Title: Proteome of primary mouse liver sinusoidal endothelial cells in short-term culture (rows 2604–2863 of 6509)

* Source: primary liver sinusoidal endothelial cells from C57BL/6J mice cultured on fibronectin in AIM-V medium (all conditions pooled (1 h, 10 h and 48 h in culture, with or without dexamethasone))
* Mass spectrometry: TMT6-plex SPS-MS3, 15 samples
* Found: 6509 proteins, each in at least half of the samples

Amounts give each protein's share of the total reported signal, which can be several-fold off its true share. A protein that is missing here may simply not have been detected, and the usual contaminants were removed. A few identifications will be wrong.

2604. Naprt  60 ppm
2605. Ctr9  60 ppm
2606. Timp3  60 ppm
2607. Acp6  60 ppm
2608. Ugt3a2  60 ppm
2609. Gps1  60 ppm
2610. Fgd6  60 ppm
2611. Capn5  60 ppm
2612. Rnasel  60 ppm
2613. Arl3  60 ppm
2614. Slc25a10  60 ppm
2615. Srsf6  60 ppm
2616. Vps51  60 ppm
2617. Nfyc  60 ppm
2618. Pla2r1  60 ppm
2619. Ube4a  59 ppm
2620. Ndufa5  59 ppm
2621. Rnaset2b/Rnaset2a  59 ppm
2622. Lrba  59 ppm
2623. Agpat4  59 ppm
2624. Fryl  59 ppm
2625. Abcc3  59 ppm
2626. Apbb2  59 ppm
2627. Cbx1  59 ppm
2628. Rab8b  59 ppm
2629. Tm9sf4  59 ppm
2630. Slc38a10  59 ppm
2631. Nlrx1  59 ppm
2632. Lrch3  59 ppm
2633. Scarb1  59 ppm
2634. Ubxn4  59 ppm
2635. Mms19  59 ppm
2636. Gna12  59 ppm
2637. Ggcx  59 ppm
2638. Slc12a6  59 ppm
2639. Arhgef6  59 ppm
2640. Cwc15  59 ppm
2641. Hadh  59 ppm
2642. Vti1b  59 ppm
2643. Ash2l  59 ppm
2644. Nipbl  59 ppm
2645. Atox1  59 ppm
2646. Garre1  59 ppm
2647. Tbc1d22a  59 ppm
2648. Vbp1  59 ppm
2649. Mob2  59 ppm
2650. Acy3  59 ppm
2651. Gsn  58 ppm
2652. Mepce  58 ppm
2653. Trappc1  58 ppm
2654. Bax  58 ppm
2655. Pelp1  58 ppm
2656. Acot2  58 ppm
2657. Nudt12  58 ppm
2658. Slc40a1  58 ppm
2659. Commd7  58 ppm
2660. Commd10  58 ppm
2661. Pcm1  58 ppm
2662. Plcd1  58 ppm
2663. Npc1  58 ppm
2664. Wdr18  58 ppm
2665. Vav3  58 ppm
2666. Yme1l1  58 ppm
2667. Pes1  58 ppm
2668. Osgep  58 ppm
2669. Slc38a2  58 ppm
2670. Mcm5  58 ppm
2671. Sbf1  58 ppm
2672. Cd151  58 ppm
2673. Parp4  58 ppm
2674. S1pr1  58 ppm
2675. Ankle2  57 ppm
2676. Itprid2  57 ppm
2677. Dock7  57 ppm
2678. Pon1  57 ppm
2679. Mat2b  57 ppm
2680. Gcc1  57 ppm
2681. Rusf1  57 ppm
2682. Ddi2  57 ppm
2683. Dnmt1  57 ppm
2684. Zranb2  57 ppm
2685. Uqcrq  57 ppm
2686. Snrpd3  57 ppm
2687. Cpped1  57 ppm
2688. Insr  57 ppm
2689. Sptlc1  57 ppm
2690. Macroh2a2  57 ppm
2691. Tbk1  57 ppm
2692. Lrrfip2  57 ppm
2693. Stx5  57 ppm
2694. Slc4a2  57 ppm
2695. Adprs  57 ppm
2696. Gbe1  57 ppm
2697. Prkch  57 ppm
2698. Ybx3  56 ppm
2699. Efnb1  56 ppm
2700. Cops8  56 ppm
2701. Ctps1  56 ppm
2702. Gnai3  56 ppm
2703. Micu1  56 ppm
2704. Rbmxl1  56 ppm
2705. Ddx39a  56 ppm
2706. Myg1  56 ppm
2707. Nudt7  56 ppm
2708. Rnf113a2  56 ppm
2709. Trappc5  56 ppm
2710. Dnttip2  56 ppm
2711. Ephb4  56 ppm
2712. Ate1  56 ppm
2713. Stk38  56 ppm
2714. Mon2  56 ppm
2715. Pitpnc1  56 ppm
2716. Stk10  56 ppm
2717. Trappc13  56 ppm
2718. Fut11  56 ppm
2719. Wdr7  56 ppm
2720. Pik3r1  56 ppm
2721. Mob1a/Mob1b  56 ppm
2722. Baiap2  56 ppm
2723. Svil  56 ppm
2724. Vti1a  56 ppm
2725. Wdr81  55 ppm
2726. Psme3  55 ppm
2727. H2-Q6  55 ppm
2728. Pxdn  55 ppm
2729. Nhlrc2  55 ppm
2730. Acp2  55 ppm
2731. Cd14  55 ppm
2732. Ugt2b34  55 ppm
2733. Ifitm2  55 ppm
2734. Rps23  55 ppm
2735. Rbck1  55 ppm
2736. Wapl  55 ppm
2737. Cyp2c23  55 ppm
2738. Tmem33  55 ppm
2739. Ubr2  55 ppm
2740. Pex14  55 ppm
2741. Nit1  55 ppm
2742. Ndufs4  55 ppm
2743. Nfs1  55 ppm
2744. Atxn10  55 ppm
2745. Clptm1  55 ppm
2746. Uck1  55 ppm
2747. Tor1aip2  55 ppm
2748. Copz2  55 ppm
2749. Pgrmc1  55 ppm
2750. Gfod1  54 ppm
2751. Cox6c  54 ppm
2752. Elp1  54 ppm
2753. Creld1  54 ppm
2754. Nelfb  54 ppm
2755. Notch1  54 ppm
2756. Ddrgk1  54 ppm
2757. Entpd5  54 ppm
2758. Eogt  54 ppm
2759. Hycc1  54 ppm
2760. Stom  54 ppm
2761. Gfpt1  54 ppm
2762. Snx13  54 ppm
2763. Babam1  54 ppm
2764. Cog3  54 ppm
2765. Cdk4  54 ppm
2766. Cpsf7  54 ppm
2767. Rcor1  54 ppm
2768. Mtmr6  54 ppm
2769. Pdcd5  54 ppm
2770. Mogs  54 ppm
2771. Tubb2a/Tubb2b  53 ppm
2772. Lsm2  53 ppm
2773. Scrib  53 ppm
2774. Creld2  53 ppm
2775. Pecr  53 ppm
2776. Ppfia1  53 ppm
2777. Ttc1  53 ppm
2778. Rnf31  53 ppm
2779. Gid8  53 ppm
2780. Chchd2  53 ppm
2781. Pgm3  53 ppm
2782. Pcif1  53 ppm
2783. Ints3  53 ppm
2784. Mtpn  53 ppm
2785. Agpat3  53 ppm
2786. Cog1  53 ppm
2787. Pycard  53 ppm
2788. Dnmbp  53 ppm
2789. Atg16l1  53 ppm
2790. Vps25  53 ppm
2791. Trafd1  53 ppm
2792. Cog2  53 ppm
2793. Gosr1  53 ppm
2794. Cd9  53 ppm
2795. Tut7  53 ppm
2796. Slc43a2  53 ppm
2797. Bcas3  53 ppm
2798. Hsdl1  53 ppm
2799. Chkb  53 ppm
2800. Vma22  53 ppm
2801. Aadac  53 ppm
2802. Suox  52 ppm
2803. Nudt21  52 ppm
2804. Cux1  52 ppm
2805. Rab21  52 ppm
2806. Prpf18  52 ppm
2807. Adam9  52 ppm
2808. Golph3  52 ppm
2809. Crybg3  52 ppm
2810. Rab32  52 ppm
2811. Hspa4l  52 ppm
2812. Ube4b  52 ppm
2813. Smarce1  52 ppm
2814. Trmt2a  52 ppm
2815. Dhfr  52 ppm
2816. Bcs1l  52 ppm
2817. Lrrc32  52 ppm
2818. Hexim1  52 ppm
2819. Trappc10  52 ppm
2820. Snrk  52 ppm
2821. Arpc1a  52 ppm
2822. Wdr37  52 ppm
2823. Cox7a2  52 ppm
2824. Pelo  52 ppm
2825. Mat1a  52 ppm
2826. Vps33b  52 ppm
2827. Pyhin1/Ifi214  52 ppm
2828. Hectd3  52 ppm
2829. Erg  52 ppm
2830. Kctd12b  51 ppm
2831. Igkv6-15  51 ppm
2832. Myo10  51 ppm
2833. Tnip1  51 ppm
2834. Nudt16  51 ppm
2835. Lancl2  51 ppm
2836. Msra  51 ppm
2837. Sf3b6  51 ppm
2838. Iws1  51 ppm
2839. Ccz1  51 ppm
2840. Map2k6  51 ppm
2841. Txndc17  51 ppm
2842. Prmt5  51 ppm
2843. Rbm6  51 ppm
2844. Zc3h4  51 ppm
2845. Rabgef1  51 ppm
2846. Slc27a5  51 ppm
2847. Gmppa  51 ppm
2848. Lancl1  51 ppm
2849. Me1  51 ppm
2850. Adgrl3  51 ppm
2851. Chmp1b1  51 ppm
2852. Serpina3k  51 ppm
2853. Pkn2  51 ppm
2854. Abca1  51 ppm
2855. Mdp1  51 ppm
2856. Dcxr  51 ppm
2857. Ppcs  51 ppm
2858. Pter  51 ppm
2859. Ivns1abp  50 ppm
2860. Rictor  50 ppm
2861. Scfd2  50 ppm
2862. Atp7a  50 ppm
2863. Rap2b  50 ppm